Title: Homo sapiens Histone H3-like centromeric protein A (CENPA)

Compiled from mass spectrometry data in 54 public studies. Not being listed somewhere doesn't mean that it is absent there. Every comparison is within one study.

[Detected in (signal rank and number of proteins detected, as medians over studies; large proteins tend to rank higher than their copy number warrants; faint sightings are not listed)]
- PEO1 cells  rank 880 of 6300 (1 study)
- OV231 cells  rank 2000 of 7200 (1 study)
- sperm  rank 1500 of 3800 (4 studies, 1000 to 5500)
- skin tumor  rank 2500 of 6500 (1 study)
- OVCAR-3 cells  rank 2600 of 7300 (1 study)
- Merkel cell carcinoma xenograft tumor (Homo sapiens with Mus musculus)  rank 3300 of 11000 (1 study)
- NCI-H2030 cells  rank 2800 of 6200 (1 study)
- medulloblastoma  rank 3300 of 8200 (1 study)
- medulloblastoma tumor  rank 3300 of 8300 (1 study)
- glioma stem cells  rank 3200 of 7000 (1 study)
- OV81.2 cells  rank 3200 of 7200 (1 study)
- BLM cells  rank 3500 of 7700 (1 study)
- PSN1 cells  rank 4100 of 8900 (1 study)
- U-87 MG cells  rank 3300 of 5500 (2 studies, 1200 to 5300)
- RD cells  rank 3200 of 5100 (1 study)
- DAOY cells  rank 3800 of 7000 (1 study)
- SK-MEL-2 cells  rank 4100 of 8000 (1 study)
- Jurkat cells  rank 3800 of 7000 (2 studies, 3200 to 4500)
- K562 cells  rank 3900 of 6900 (3 studies, 2400 to 5100)
- MIA PaCa-2 cells  rank 4400 of 8600 (1 study)
- JeKo-1 cells  rank 3600 of 5500 (1 study)
- trophectoderm-like cells  rank 4500 of 8600 (1 study)
- mobilized peripheral blood CD34+ cells  rank 4500 of 8300 (1 study)
- HMy2.C1R cells  rank 4400 of 7700 (1 study)
- MCF7 cells  rank 4500 of 7800 (1 study)
- PANC-1 cells  rank 4600 of 7800 (1 study)
- LPS141 cells  rank 4200 of 6600 (1 study)
- MV4-11 cells  rank 4300 of 6700 (3 studies, 2600 to 5200)
- A431 cells  rank 4700 of 8000 (2 studies, 4400 to 4900)
- HepG2 cells  rank 5000 of 9000 (2 studies, 4900 to 5200)
- leukemic stem/progenitor cells  rank 4700 of 7800 (1 study)
- NCI-H1975 cells  rank 4800 of 7900 (1 study)
- HEK293 cells  rank 5600 of 9200 (3 studies, 4800 to 6600)
- HAP1 cells  rank 4900 of 7000 (3 studies, 3100 to 5600)
- SK-MEL-147 cells  rank 5300 of 8000 (1 study)
- prostate cancer cells  rank 6100 of 9600 (1 study)
- IMR-90 cells  rank 5900 of 8500 (1 study)
- MDA-MB-468 cells  rank 6900 of 11000 (1 study)

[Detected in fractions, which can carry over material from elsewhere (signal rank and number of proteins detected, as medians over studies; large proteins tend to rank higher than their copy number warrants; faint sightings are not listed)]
- U2OS cells, chromatin  rank 780 of 4400 (2 studies, 580 to 980)

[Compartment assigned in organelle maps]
- chromatin  U2OS cells
- nucleus  NCI-H1975 cells

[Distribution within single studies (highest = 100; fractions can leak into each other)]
- LPS141 cells 100, NCI-H2030 cells 86, Jurkat cells 74, BLM cells 66, down to SK-MEL-147 cells 25

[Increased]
- FACS-sorted erythroid cells from in vitro differentiation of human CD34+ hematopoietic stem and progenitor cells; polychromatophilic stage vs late basophilic stage: 2.2-fold (n=4)
- laser-microdissected epithelial cells from human fallopian tube lesions and high-grade serous carcinoma; STIL vs FOXJ1-negative epithelium: 1.5-fold (n=8)
- laser-microdissected epithelial cells from human fallopian tube lesions and high-grade serous carcinoma; invasive carcinoma vs FOXJ1-negative epithelium: 1.8-fold (n=6)
- human HMC3 microglial cells; narciclasine (24 h) vs DMSO: 2.3-fold (n=3)
- human HMC3 microglial cells; Torin2 (24 h) vs DMSO: 1.9-fold (n=3)
- human iPSC-derived cells carrying doxycycline-inducible NGN2, cultured feeder-free; day 14 of neuronal induction vs undifferentiated iPSCs: 3.8-fold (n=3)
- human MIA PaCa-2 pancreatic cancer cells; JPH203 vs untreated: 1.5-fold (n=3)
- human SK-MEL-2 melanoma cells; CDS2 knockout vs control sgRNA: 2.3-fold (n=4)

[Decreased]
- human A375 melanoma cells; riboflavin-deficient vs 1 µM riboflavin medium, 144 h: 1.5-fold (n=5)
- patient-derived GNS166 glioma stem cells cultured as adherent neural stem cell cultures; 5 µM FRB44 vs untreated: 2.4-fold (n=4)
- patient-derived GNS166 glioma stem cells cultured as adherent neural stem cell cultures; 5 µM FRB56 vs untreated: 2-fold (n=4)
- proliferative early-passage human IMR90 lung fibroblasts; Inflachromene (5 days) vs untreated: 3-fold (n=3)
- human PANC-1 pancreatic cancer cells; RMC-7977 (168 h) vs DMSO: 1.9-fold (n=3)
- human SKOV3-IP1 ovarian cancer cells; 500 nM decitabine vs untreated: quantified only in control (n=3)
- human naive pluripotent stem cells differentiated in 2D culture toward trophectoderm; 2% DMSO vs N2B27 medium without DMSO: 1.6-fold

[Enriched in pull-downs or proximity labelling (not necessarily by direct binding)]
- engineered vascular tissues (fibrin-based 3D hydrogels) from primary human aortic smooth muscle cells, deglycosylated; guanidine-extracted ECM-enriched fraction vs tissue lysis buffer soluble fraction: 16-fold (n=7)

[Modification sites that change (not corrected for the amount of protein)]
- S17 phosphorylation (P49450): human MM.1S multiple myeloma cells; z-VAD-FMK added to carfilzomib vs carfilzomib alone: 3.8-fold lower (n=3)
- S17 phosphorylation (P49450): human pluripotent stem cells differentiating into cerebral organoids; 8 days vs 0 min of differentiation: 1.4-fold higher (n=4)
- S17 and/or S19 phosphorylation (P49450): human retinal pigment epithelial cells; okadaic acid vs untreated: 1.4-fold lower (n=3)
- S17 and/or S19 phosphorylation (P49450): differentiated human SGBS adipocytes at day 12; 2 µM rosiglitazone vs solvent control: 2.7-fold lower (n=4)
- S17 and/or S19 phosphorylation (P49450): differentiated human SGBS adipocytes at day 12 vs human SGBS preadipocytes; differentiated adipocytes (solvent) vs preadipocytes: 2.4-fold higher (n=4)
- S19 phosphorylation (P49450): human A549-ACE2 cells; SARS-CoV-2 infection (24 h) vs mock: 1.9-fold higher (n=3)
- S19 phosphorylation (P49450): human OVCAR5 ovarian cancer cells; cisplatin for 24 h vs untreated, V5 control cells: 2.8-fold higher (n=4)
- S19 phosphorylation (P49450): human OVCAR5 ovarian cancer cells; cisplatin for 24 h vs untreated, V5-CT45 cells: 1.9-fold higher (n=4)
- S19 phosphorylation (P49450): human pluripotent stem cells differentiating into cerebral organoids; 4 days vs 0 min of differentiation: 1.4-fold higher (n=4)
- S19 phosphorylation (P49450): human pluripotent stem cells differentiating into cerebral organoids; 8 days vs 0 min of differentiation: 1.6-fold higher (n=4)
- S32 phosphorylation (P49450): human SW-480 colorectal adenocarcinoma cells; LB-100 (4 µM, 12 h) vs untreated: 7.1-fold higher (n=4)
- T23 phosphorylation (P49450): FACS-sorted erythroid cells from in vitro differentiation of human CD34+ hematopoietic stem and progenitor cells; orthochromatic stage vs polychromatophilic stage: 13-fold lower (n=4)